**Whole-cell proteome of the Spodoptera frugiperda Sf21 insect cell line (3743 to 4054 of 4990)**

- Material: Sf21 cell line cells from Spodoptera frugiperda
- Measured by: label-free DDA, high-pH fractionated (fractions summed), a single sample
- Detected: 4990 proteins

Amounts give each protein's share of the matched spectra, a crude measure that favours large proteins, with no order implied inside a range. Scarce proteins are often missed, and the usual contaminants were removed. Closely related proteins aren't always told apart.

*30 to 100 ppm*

| gene name | protein id | protein name |
| --- | --- | --- |
| LOC118261739 | A0A9R0CTB7 | Uncharacterized protein LOC118261739 isoform X1 |
| LOC118261919 | A0A9R0CTI1 | carnitine O-palmitoyltransferase |
| LOC118262010 | A0A9R0CTM2 | SET and MYND domain-containing protein 4 isoform X1 |
| LOC118262152 | A0A9R0EED6 | PHD finger protein rhinoceros |
| LOC118262201 | A0A9R0EEF0 | Probable Golgi SNAP receptor complex member 2 |
| LOC118262316 | A0A2H1VJU9 | Replication factor C subunit 4 |
| LOC118262350 | A0A9R0EY02 | RING-type E3 ubiquitin transferase |
| LOC118262436 | A0A9R0CUD3 | Protein arginine N-methyltransferase 9 |
| LOC118262462 | A0A9R0CUE3 | Octanoyl-[acyl-carrier-protein]:protein N-octanoyltransferase LIPT2, mitochondrial |
| LOC118262507 | A0A9R0CUK1 | Protein-associating with the carboxyl-terminal domain of ezrin |
| LOC118262518 | A0A9R0EF32 | Metal-response element-binding transcription factor 2 isoform X1 |
| LOC118262522 | A0A9R0CUK7 | Inter-alpha-trypsin inhibitor heavy chain H4 isoform X1 |
| LOC118262567 | A0A9R0EWE1 | Uncharacterized protein LOC118262567 |
| LOC118262579 | A0A9R0EFP1 | Serine/arginine repetitive matrix protein 1 isoform X1 |
| LOC118262603 | A0A9R0EF62 | Ecotropic viral integration site 5 ortholog isoform X1 |
| LOC118262605 | A0A2H1WG06 | Large ribosomal subunit protein mL51 |
| LOC118262612 | A0A2H1V7E5 | Protein cereblon |
| LOC118262630 | A0A9R0CUR6 | Uncharacterized protein C1orf131 |
| LOC118262660 | A0A2H1VBP0 | Heparanase |
| LOC118262814 | A0A2H1WH73 | Prostatic acid phosphatase-like |
| LOC118262851 | A0A9R0DV07 | dolichyl-phosphate-mannose--protein mannosyltransferase |
| LOC118262883 | A0A9R0EFY3 | Pseudouridylate synthase TRUB2, mitochondrial |
| LOC118263137 | A0A9R0EFW1 | Probable multidrug resistance-associated protein lethal(2)03659 isoform X1 |
| LOC118263154 | A0A9R0CVS3 | Cubilin |
| LOC118263233 | A0A9R0EA22 | SH3 and multiple ankyrin repeat domains protein 2 isoform X1 |
| LOC118263314 | A0A9R0CVW7 | Large ribosomal subunit protein uL22m |
| LOC118263468 | A0A9R0EFZ1 | GDP-fucose transporter 1 |
| LOC118263514 | A0A2H1VR64 | Palmitoyltransferase |
| LOC118263603 | A0A9R0CWE5 | Autophagy-related protein 13 |
| LOC118263624 | A0A9R0EGJ2 | Membrane-associated progesterone receptor component 1 |
| LOC118263821 | A0A9R0CWT0 | Uncharacterized protein LOC118263821 |
| LOC118263932 | A0A9R0CX13 | Protein lin-9 homolog isoform X1 |
| LOC118263972 | A0A9R0EGC4 | Uncharacterized protein LOC118263972 |
| LOC118263974 | A0A9R0EGM4 | Forkhead box protein K1 |
| LOC118264046 | A0A9R0CX16 | Uncharacterized protein LOC118264046 |
| LOC118264077 | A0A2H1V7A7 | Ubiquitin carboxyl-terminal hydrolase |
| LOC118264212 | A0A2H1VLV9 | 28S ribosomal protein S7, mitochondrial |
| LOC118264555 | A0A9R0CXR9 | Uncharacterized protein LOC118264555 isoform X1 |
| LOC118264778 | A0A2H1V1N5 | Baculoviral IAP repeat-containing protein 5 |
| LOC118265239 | A0A9R0EBI7 | Uncharacterized protein LOC118265239 isoform X1 |
| LOC118265241 | A0A2H1W891 | ELAV-like protein 1 |
| LOC118265478 | A0A9R0CYZ1 | Uncharacterized protein LOC118265478 isoform X1 |
| LOC118265557 | A0A9R0CZ04 | Arrestin domain-containing protein 5 |
| LOC118265858 | A0A9R0E648 | Protein GPR107 isoform X1 |
| LOC118265886 | A0A9R0CZK8 | Transmembrane protein 209 |
| LOC118266039 | A0A9R0DP62 | Farnesyl pyrophosphate synthase |
| LOC118266146 | A0A9R0EI52 | Protein twisted gastrulation |
| LOC118266174 | A0A9R0DP73 | Optineurin isoform X1 |
| LOC118266368 | A0A9R0D060 | E2 ubiquitin-conjugating enzyme |
| LOC118266391 | A0A9R0D032 | Ceramide-1-phosphate transfer protein |
| LOC118266487 | A0A2H1WKS4 | Cyclin-dependent kinases regulatory subunit |
| LOC118266698 | A0A9R0D0G1 | Thioredoxin domain-containing protein 17 |
| LOC118266724 | A0A9R0D0H3 | Uncharacterized protein LOC118266724 |
| LOC118266749 | A0A9R0D0Q9 | Solute carrier family 25 member 35 isoform X1 |
| LOC118266813 | A0A9R0F3G8 | RNA binding protein fox-1 homolog 3 isoform X1 |
| LOC118266816 | A0A9R0E526 | rRNA N6-adenosine-methyltransferase METTL5 |
| LOC118266861 | A0A9R0E5D8 | Brahma-associated protein of 60 kDa isoform X1 |
| LOC118266905 | A0A9R0D109 | Kinase D-interacting substrate of 220 kDa B isoform X1 |
| LOC118266908 | A0A9R0EIN4 | Late secretory pathway protein AVL9 homolog |
| LOC118266925 | A0A2H1WLZ8 | RNA methyltransferase |
| LOC118267017 | A0A9R0EIE2 | Serine/arginine repetitive matrix protein 2 isoform X1 |
| LOC118267105 | A0A2H1WZK2 | Protein rogdi isoform X1 |
| LOC118267169 | A0A2H1VKZ6 | SFRICE_000841 |
| LOC118267287 | A0A9R0F3S3 | Mediator of RNA polymerase II transcription subunit 13 |
| LOC118267331 | A0A9R0D1V5 | BTB/POZ domain-containing protein 9 |
| LOC118267385 | A0A9R0EJ88 | Hemolin |
| LOC118267556 | A0A9R0EJA2 | Small ribosomal subunit protein uS12m |
| LOC118267763 | A0A9R0D2E2 | Mitochondrial 2-oxodicarboxylate carrier |
| LOC118268240 | A0A9R0F789 | Rhodanese domain-containing protein CG4456 isoform X1 |
| LOC118268249 | A0A9R0D391 | Protein CutA homolog |
| LOC118268297 | A0A9R0D3E0 | Ubiquitin thioesterase OTU |
| LOC118268322 | A0A2H1WZP4 | U1 small nuclear ribonucleoprotein C |
| LOC118268338 | A0A9R0D397 | Glycosyltransferase 25 family member |
| LOC118268341 | A0A9R0D3F6 | NAD-dependent protein deacylase |
| LOC118268374 | A0A9R0D3B8 | Sodium-dependent multivitamin transporter isoform X1 |
| LOC118268405 | A0A9R0F4L0 | PH and SEC7 domain-containing protein isoform X1 |
| LOC118268606 | A0A9R0F4H9 | Titin |
| LOC118268666 | A0A9R0D3V8 | ADP-ribosylation factor GTPase-activating protein 1 isoform X1 |
| LOC118268767 | A0A9R0E4V0 | Vacuolar fusion protein CCZ1 homolog isoform X1 |
| LOC118268871 | A0A9R0F4R0 | Zinc finger protein 665 isoform X1 |
| LOC118268889 | A0A9R0D4A9 | Lissencephaly-1 homolog |
| LOC118268901 | A0A9R0EJX1 | BUB3-interacting and GLEBS motif-containing protein ZNF207 isoform X1 |
| LOC118268954 | A0A2H1VQR1 | BET1 homolog |
| LOC118268977 | A0A2H1V5X0 | SFRICE_029676 |
| LOC118269061 | A0A9R0EK42 | Annexin |
| LOC118269165 | A0A9R0D4J6 | Ankyrin repeat domain-containing protein 12 isoform X1 |
| LOC118269192 | A0A2H1X2U2 | Ubiquitin carboxyl-terminal hydrolase |
| LOC118269352 | A0A9R0D4X4 | Sialin |
| LOC118269447 | A0A2H1W811 | GTP-binding protein 128up |
| LOC118269461 | A0A2H1V110 | CTD nuclear envelope phosphatase 1 homolog |
| LOC118269686 | A0A9R0D5L8 | Cell division cycle protein 16 homolog |
| LOC118269779 | A0A2H1WZD1 | Mitochondrial import inner membrane translocase subunit Tim17-B |
| LOC118269825 | A0A9R0D5T2 | BTB/POZ domain-containing protein 17 |
| LOC118269837 | A0A9R0D5U3 | Protein YIPF5 |
| LOC118269847 | A0A2H1WRL4 | SFRICE_036822 |
| LOC118269853 | A0A9R0ELC0 | Glutathione S-transferase 1-1 |
| LOC118270069 | A0A9R0EL15 | Ras-specific guanine nucleotide-releasing factor RalGPS2 isoform X1 |
| LOC118270074 | A0A9R0F713 | Uncharacterized protein LOC118270074 |
| LOC118270373 | A0A9R0D6F2 | Uncharacterized protein DDB_G0284459 |
| LOC118270407 | A0A9R0D6H0 | Protein Star isoform X1 |
| LOC118270430 | A0A9R0EL57 | Sodium-coupled monocarboxylate transporter 1 |
| LOC118270527 | A0A2H1V5W7 | Ras modification protein ERF4 |
| LOC118270702 | A0A2H1VAY1 | H/ACA ribonucleoprotein complex subunit 2-like protein |
| LOC118270707 | A0A9R0EXL1 | TGF-beta-activated kinase 1 and MAP3K7-binding protein 1-like |
| LOC118270720 | A0A9R0DV24 | Uncharacterized protein LOC118270720 |
| LOC118270795 | A0A9R0ELB5 | Glycerate kinase |
| LOC118270851 | A0A2H1VDJ4 | 14 kDa phosphohistidine phosphatase isoform X1 |
| LOC118270921 | A0A9R0D6W5 | AP-1 complex subunit mu-1 |
| LOC118270986 | A0A9R0E6X9 | Insulin-like growth factor 2 mRNA-binding protein 1 isoform X1 |
| LOC118271095 | A0A9R0ELB9 | Probable RNA-binding protein EIF1AD |
| LOC118271116 | A0A9R0EWJ1 | SWI/SNF-related matrix-associated actin-dependent regulator of chromatin subfamily E member 1 isoform X1 |
| LOC118271132 | A0A9R0ELH4 | tRNA:m(4)X modification enzyme TRM13 |
| LOC118271347 | A0A9R0ELH1 | F-box/WD repeat-containing protein 9 isoform X1 |
| LOC118271453 | A0A9R0DVW2 | RNA-directed DNA polymerase |
| LOC118271580 | A0A9R0ELK2 | Stress-activated protein kinase JNK |
| LOC118271587 | A0A2H1WY42 | Guided entry of tail-anchored proteins factor 1 |
| LOC118271688 | A0A9R0D7S6 | Protein eiger |
| LOC118271746 | A0A2H1X217 | Inhibitor of growth protein |
| LOC118271781 | A0A9R0D860 | Probable ribonuclease ZC3H12D isoform X1 |
| LOC118271965 | A0A2H1VE69 | SFRICE_003938 |
| LOC118271993 | A0A2H1WSZ5 | Ragulator complex protein LAMTOR3 homolog |
| LOC118272031 | A0A2H1WYY6 | Sedoheptulokinase |
| LOC118272065 | A0A9R0D895 | Acyl-coenzyme A diphosphatase NUDT19 |
| LOC118272199 | A0A2H1X1V8 | SFRICE_017516 |
| LOC118272282 | A0A9R0EMA9 | PI-PLC X domain-containing protein 3 isoform X1 |
| LOC118272340 | A0A2H1VZG7 | Cytochrome c oxidase assembly factor 3 |
| LOC118272355 | A0A9R0D900 | Chitobiosyldiphosphodolichol beta-mannosyltransferase |
| LOC118272481 | A0A9R0DLL1 | Uncharacterized protein LOC118272481 isoform X1 |
| LOC118272548 | A0A9R0D9B5 | Sperm-associated antigen 7 homolog |
| LOC118272578 | A0A2H1WWS1 | DNA-directed RNA polymerase III subunit RPC8 |
| LOC118272580 | A0A2H1WSW5 | Large ribosomal subunit protein mL52 |
| LOC118272634 | A0A2H1X1B5 | SFRICE_010762 |
| LOC118272782 | A0A9R0D9K6 | Anamorsin homolog |
| LOC118272802 | A0A2H1W393 | Ubiquitin carboxyl-terminal hydrolase |
| LOC118272870 | A0A9R0ETU5 | Zinc finger CCCH domain-containing protein 18 isoform X1 |
| LOC118272882 | A0A9R0ETJ7 | F-actin-uncapping protein LRRC16A isoform X1 |
| LOC118273005 | A0A9R0D9S7 | non-specific serine/threonine protein kinase |
| LOC118273121 | A0A9R0EW43 | Endonuclease/exonuclease/phosphatase family domain-containing protein 1 isoform X1 |
| LOC118273164 | A0A9R0ENL5 | Serine/arginine-rich splicing factor 4 |
| LOC118273222 | A0A9R0DA92 | Zinc finger protein ush isoform X1 |
| LOC118273245 | A0A2H1V2Z3 | SFRICE_011454 |
| LOC118273247 | A0A2H1V336 | Membrane magnesium transporter |
| LOC118273354 | A0A9R0F7N7 | Transcription factor Sp4 isoform X1 |
| LOC118273434 | A0A9R0DAJ8 | Large neutral amino acids transporter small subunit 1 |
| LOC118273454 | A0A2H1VZL7 | Ras-related protein Rab-1A |
| LOC118273608 | A0A9R0ENB5 | Protein-glucosylgalactosylhydroxylysine glucosidase |
| LOC118273728 | A0A9R0EP53 | Zinc finger CCCH domain-containing protein 13 |
| LOC118273732 | A0A9R0ENK8 | Serine/threonine-protein kinase PRP4 homolog |
| LOC118273735 | A0A9R0DB49 | LIM domain-containing protein jub |
| LOC118273824 | A0A9R0DB87 | Replication termination factor 2 |
| LOC118274077 | A0A9R0DC25 | Glutathione S-transferase 1-like isoform X1 |
| LOC118274234 | A0A9R0ENW3 | NADH dehydrogenase [ubiquinone] 1 alpha subcomplex subunit 13 |
| LOC118274443 | A0A2H1V0Y7 | Short-chain specific acyl-CoA dehydrogenase, mitochondrial |
| LOC118274513 | A0A2H1WLY3 | F-box/LRR-repeat protein 14 |
| LOC118274521 | A0A9R0ENL9 | non-specific serine/threonine protein kinase |
| LOC118274529 | A0A9R0DTQ0 | Splicing factor, suppressor of white-apricot homolog |
| LOC118274534 | A0A9R0EP21 | Homeobox protein cut isoform X1 |
| LOC118274688 | A0A9R0EP75 | Uncharacterized protein LOC118274688 |
| LOC118274723 | A0A9R0DCP7 | Serine/arginine repetitive matrix protein 1 |
| LOC118274773 | A0A2H1X2Q6 | Histone deacetylase |
| LOC118275056 | A0A9R0EQ66 | Glycosaminoglycan xylosylkinase homolog |
| LOC118275127 | A0A2H1WND6 | SFRICE_036529 |
| LOC118275160 | A0A9R0EYQ9 | separase |
| LOC118275201 | A0A9R0DDA7 | Myb-binding protein 1A-like protein |
| LOC118275271 | A0A2H1VLL1 | Transcription initiation factor IIA subunit 2 |
| LOC118275425 | A0A9R0EUH0 | Transmembrane emp24 domain-containing protein bai isoform X1 |
| LOC118275511 | A0A2H1VET3 | SFRICE_008158 |
| LOC118275667 | A0A9R0DEE5 | isopentenyl-diphosphate Delta-isomerase |
| LOC118275686 | A0A2H1VS29 | Protein FAM8A1 |
| LOC118275699 | A0A2H1V279 | Patj homolog |
| LOC118275751 | A0A2H1V196 | SFRICE_017786 |
| LOC118275833 | A0A9R0DRF3 | cardiolipin synthase (CMP-forming) |
| LOC118275847 | A0A2H1W2R7 | ADP-ribosylation factor-like protein 2 |
| LOC118275865 | A0A9R0EPW8 | 17S U2 SnRNP complex component HTATSF1 |
| LOC118275877 | A0A9R0EPX2 | Large ribosomal subunit protein uL11m |
| LOC118276068 | A0A9R0EC83 | RNA/RNP complex-1-interacting phosphatase |
| LOC118276121 | A0A9R0DEF0 | Lipid scramblase CLPTM1L |
| LOC118276165 | A0A9R0F7L4 | Tubulin-folding cofactor B |
| LOC118276182 | A0A2H1VLQ9 | SFRICE_022769 |
| LOC118276349 | A0A9R0DEW5 | Uncharacterized protein LOC118276349 |
| LOC118276802 | A0A9R0EYH4 | Uncharacterized protein LOC118276802 |
| LOC118276917 | A0A2H1VDU2 | Mitochondrial import inner membrane translocase subunit |
| LOC118277023 | A0A9R0DFK5 | Seipin |
| LOC118277197 | A0A2H1WM80 | SFRICE_028626 |
| LOC118277208 | A0A2H1WII4 | SFRICE_015004 |
| LOC118277309 | A0A9R0DSJ0 | Exosome complex component MTR3-like isoform X1 |
| LOC118277329 | A0A2H1VN91 | Coiled-coil-helix-coiled-coil-helix domain-containing protein 7 |
| LOC118277346 | A0A9R0DG21 | Origin recognition complex subunit 6 |
| LOC118277347 | A0A9R0DS87 | Guanine nucleotide-binding protein G(s) subunit alpha |
| LOC118277361 | A0A9R0EQE2 | Stromal membrane-associated protein 1 |
| LOC118277365 | A0A9R0DG13 | NADH dehydrogenase [ubiquinone] 1 beta subcomplex subunit 3 |
| LOC118277551 | A0A2H1WVW4 | Ubiquitin-conjugating enzyme E2 T |
| LOC118277935 | A0A9R0DGW3 | Retinol dehydrogenase 11 |
| LOC118277969 | A0A2H1WFV7 | SFRICE_002063 |
| LOC118278056 | A0A2H1WV58 | SFRICE_001596 |
| LOC118278164 | A0A9R0DZT4 | nicotinamidase |
| LOC118278236 | A0A9R0DHA9 | Microspherule protein 1 |
| LOC118278238 | A0A9R0DHT6 | RNA exonuclease 1 homolog |
| LOC118278473 | A0A9R0E5D1 | Serine/arginine repetitive matrix protein 1 isoform X1 |
| LOC118278629 | A0A9R0DHP3 | Uncharacterized protein LOC118278629 |
| LOC118278693 | A0A2H1V6F2 | U4/U6.U5 small nuclear ribonucleoprotein 27 kDa protein |
| LOC118278727 | A0A9R0E5W7 | unextended protein |
| LOC118279034 | A0A9R0DI04 | Dol-P-Glc:Glc(2)Man(9)GlcNAc(2)-PP-Dol alpha-1,2-glucosyltransferase |
| LOC118279200 | A0A9R0DI37 | Nematocyst expressed protein 4 isoform X1 |
| LOC118279202 | A0A9R0DWX9 | transcriptional repressor p66-alpha |
| LOC118279306 | A0A2H1VI23 | SFRICE_010374 |
| LOC118279809 | A0A2H1W542 | Translation machinery-associated protein 7 homolog |
| LOC118280163 | A0A9R0ERQ0 | Uncharacterized protein CG1161 |
| LOC118280334 | A0A9R0E2X2 | NADH dehydrogenase [ubiquinone] 1 alpha subcomplex assembly factor 3 |
| LOC118280512 | A0A2H1VRU8 | Glia maturation factor beta |
| LOC118280920 | A0A9R0ESU4 | Gametocyte-specific factor 1 |
| LOC118281004 | A0A9R0F2C3 | Uncharacterized protein LOC118281004 |
| LOC118281005 | A0A9R0E1A0 | Inactive peptidyl-prolyl cis-trans isomerase shutdown-like |
| LOC118281131 | A0A9R0E0B3 | Uncharacterized protein LOC118281131 |
| LOC118281228 | A0A9R0DZU7 | PCNA-associated factor |
| LOC118281310 | A0A2H1X340 | Gonadal protein gdl |
| LOC118281777 | A0A9R0EUD2 | DNA repair and recombination protein RAD54-like |
| LOC118281814 | A0A9R0DKG2 | Uncharacterized protein C19orf47 |
| LOC118281838 | A0A9R0DMA8 | Actin-related protein 5 |
| LOC118281960 | A0A9R0ET54 | Ataxin-10 |
| LOC118282021 | A0A9R0F3D7 | Lymphokine-activated killer T-cell-originated protein kinase |
| LOC118282045 | A0A9R0DKW5 | Serine/threonine-protein phosphatase 4 regulatory subunit 3 isoform X1 |
| LOC118282123 | A0A2H1X2K8 | SFRICE_014040 |
| LOC118282146 | A0A9R0DKU0 | Tetratricopeptide repeat protein 7B |
| LOC118282402 | A0A9R0ETQ0 | Complex I assembly factor TIMMDC1, mitochondrial |
| LOC126910709 | A0A9R0ETA2 | Polypeptide N-acetylgalactosaminyltransferase |
| LOC126911374 | A0A2H1V4J3 | U6 snRNA-associated Sm-like protein LSm6 |
| LOC126911492 | A0A9R0DX38 | Uncharacterized protein LOC126911492 |
| LOC126911520 | A0A9R0DXA3 | Aspartyl/asparaginyl beta-hydroxylase isoform X1 |
| LOC126911733 | A0A2H1WJB5 | SFRICE_026552 |
| LOC126911921 | A0A9R0F1Q3 | Transmembrane protein 242 |
| LOC126912171 | A0A9R0E574 | E3 ubiquitin-protein ligase rififylin |
| LOC126912491 | A0A9R0F5C0 | Probable RNA 3'-terminal phosphate cyclase-like protein |
| LOC126912688 | A0A9R0F403 | 3-oxoacyl-[acyl-carrier-protein] reductase FabG-like |
| LOC126912744 | A0A2H1WEB3 | NKAP family protein CG6066 |
| LOC126912930 | A0A2H1VM86 | SFRICE_005977 |
| LOC126912935 | A0A9R0ECI3 | exocyst complex component 1 |
| ND1 | A0A173GHK4 | NADH-ubiquinone oxidoreductase chain 1 |
| SFRICE_000074 | A0A2H1X2R7 | SFRICE_000074 |
| SFRICE_000326 | A0A2H1VJC1 | SFRICE_000326 |
| SFRICE_000481 | A0A2H1VHF2 | SFRICE_000481 |
| SFRICE_000590 | A0A2H1VBC8 | SUZ RNA-binding domain-containing |
| SFRICE_000599 | A0A2H1W1C8 | SFRICE_000599 |
| SFRICE_000755 | A0A2H1W0U2 | SFRICE_000755 |
| SFRICE_000897 | A0A2H1VB86 | COMM domain-containing protein 3 |
| SFRICE_001005 | A0A2H1W092 | SFRICE_001005 |
| SFRICE_001225 | A0A2H1WJG2 | DNA polymerase theta |
| SFRICE_001287 | A0A2H1WLK0 | Meiosis regulator and mRNA stability factor 1 |
| SFRICE_001295 | A0A2H1V996 | SFRICE_001295 |
| SFRICE_001304 | A0A2H1V7K6 | Midasin |
| SFRICE_001434 | A0A2H1V485 | tRNA selenocysteine-associated protein 1 |
| SFRICE_001615 | A0A2H1V6X3 | SFRICE_001615 |
| SFRICE_001622 | A0A2H1VKC5 | SFRICE_001622 |
| SFRICE_001753 | A0A2H1V9R6 | SFRICE_001753 |
| SFRICE_002086 | A0A2H1VI57 | E2 NEDD8-conjugating enzyme |
| SFRICE_002197 | A0A2H1V7F5 | DNA 5'-3' helicase |
| SFRICE_002570 | A0A2H1V0V4 | SFRICE_002570 |
| SFRICE_002690 | A0A2H1VF62 | SFRICE_002690 |
| SFRICE_002863 | A0A2H1V780 | DNA replication complex GINS protein PSF3 |
| SFRICE_003067 | A0A2H1VSK3 | SFRICE_003067 |
| SFRICE_003202 | A0A2H1VJH6 | SFRICE_003202 |
| SFRICE_003203 | A0A2H1VI65 | SFRICE_003203 |
| SFRICE_003330 | A0A2H1VPM8 | DNA-(apurinic or apyrimidinic site) lyase |
| SFRICE_003663 | A0A2H1V2D6 | SFRICE_003663 |
| SFRICE_003783 | A0A2H1X2Q2 | SFRICE_003783 |
| SFRICE_004129 | A0A2H1VP33 | SFRICE_004129 |
| SFRICE_004202 | A0A2H1V0B4 | SFRICE_004202 |
| SFRICE_004487 | A0A2H1WWM4 | SFRICE_004487 |
| SFRICE_004572 | A0A2H1WC25 | Ras-related protein Rab-21 |
| SFRICE_004929 | A0A2H1VJW3 | NADPH:adrenodoxin oxidoreductase, mitochondrial |
| SFRICE_005286 | A0A2H1VJ24 | U5 small nuclear ribonucleoprotein 200 kDa helicase |
| SFRICE_005590 | A0A2H1V0F4 | SFRICE_005590 |
| SFRICE_006685 | A0A2H1WIH6 | Protein FMC1 homolog |
| SFRICE_007168 | A0A2H1VZQ8 | rRNA-processing protein FCF1 homolog |
| SFRICE_007237 | A0A2H1W565 | SFRICE_007237 |
| SFRICE_007355 | A0A2H1W6E7 | Glycoprotein-N-acetylgalactosamine 3-beta-galactosyltransferase 1 |
| SFRICE_008320 | A0A2H1VIX1 | SFRICE_008320 |
| SFRICE_008624 | A0A2H1W2J5 | SFRICE_008624 |
| SFRICE_009590 | A0A2H1V5Z4 | SFRICE_009590 |
| SFRICE_009716 | A0A2H1V042 | SFRICE_009716 |
| SFRICE_011687 | A0A2H1VPP1 | SFRICE_011687 |
| SFRICE_012698 | A0A2H1VN98 | TIMELESS-interacting protein |
| SFRICE_014079 | A0A2H1WW80 | G/T mismatch-specific thymine DNA glycosylase |
| SFRICE_014156 | A0A2H1V3C7 | SFRICE_014156 |
| SFRICE_014829 | A0A2H1V6B9 | SFRICE_014829 |
| SFRICE_015255 | A0A2H1VTE0 | non-specific serine/threonine protein kinase |
| SFRICE_016836 | A0A2H1VB75 | SFRICE_016836 |
| SFRICE_017041 | A0A2H1WSC4 | SFRICE_017041 |
| SFRICE_017773 | A0A2H1VA28 | SFRICE_017773 |
| SFRICE_018379 | A0A2H1WPP0 | SFRICE_018379 |
| SFRICE_019070 | A0A2H1WFC8 | Mannosyltransferase |
| SFRICE_019795 | A0A2H1WRB5 | SFRICE_019795 |
| SFRICE_020139 | A0A2H1WHV2 | SFRICE_020139 |
| SFRICE_020149 | A0A2H1W362 | Trimethyllysine dioxygenase, mitochondrial |
| SFRICE_021315 | A0A2H1W082 | peptidyl-tRNA hydrolase |
| SFRICE_022211 | A0A2H1WR16 | SFRICE_022211 |
| SFRICE_022501 | A0A2H1X124 | rRNA biogenesis protein RRP36 |
| SFRICE_023212 | A0A2H1WEK9 | SFRICE_023212 |
| SFRICE_023567 | A0A2H1WWD1 | Snurportin-1 |
| SFRICE_026908 | A0A2H1WPK6 | SFRICE_026908 |
| SFRICE_028715 | A0A2H1W3K3 | Dolichyl-diphosphooligosaccharide--protein glycosyltransferase subunit DAD1 |
| SFRICE_029499 | A0A2H1WBD4 | Glycosyltransferase family 92 protein |
| SFRICE_030546 | A0A2H1W471 | SFRICE_030546 |
| SFRICE_035384 | A0A2H1WKM8 | SFRICE_035384 |
| SFRICE_035717 | A0A2H1WW36 | SFRICE_035717 |
| SFRICE_036695 | A0A2H1VX88 | SFRICE_036695 |
| SFRICE_037113 | A0A2H1V948 | SFRICE_037113 |
| SFRICE_038115 | A0A2H1W4E5 | L-dopachrome isomerase |
| SFRICE_038481 | A0A2H1WT40 | SFRICE_038481 |
| SFRICE_041075 | A0A2H1V3Y1 | SFRICE_041075 |
| Tbp | P53361 | TATA-box-binding protein |
| TRDMT1 | A0A2H1VE33 | tRNA (cytosine(38)-C(5))-methyltransferase |